E3 ubiquitin-protein ligase RNF186 (Rnf186), Mus musculus

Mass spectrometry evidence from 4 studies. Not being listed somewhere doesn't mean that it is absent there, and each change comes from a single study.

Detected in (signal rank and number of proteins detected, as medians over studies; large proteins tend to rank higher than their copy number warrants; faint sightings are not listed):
• intestinal epithelial cells: #3000 of 7300 (1 study)
• colon: #3600 of 8800 (1 study)

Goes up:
• CRM12 C. rodentium-attached cells (6 dpi) vs uninfected [EpCAM+ colonic epithelial cells sorted from distal colon of C57BL/6 mice]: 1.4× (n=3)
• wild-type Citrobacter rodentium infection vs uninfected [intestinal epithelial cells isolated from the colon of mice]: 1.4× (n=2)

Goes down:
• C. rodentium-attached vs non-attached cells, wild-type infection at 6 dpi [EpCAM+ colonic epithelial cells sorted from distal colon of C57BL/6 mice]: 2.4× (n=3)
• C. rodentium-attached vs non-attached cells, CRM12 infection at 6 dpi [EpCAM+ colonic epithelial cells sorted from distal colon of C57BL/6 mice]: 1.7× (n=3)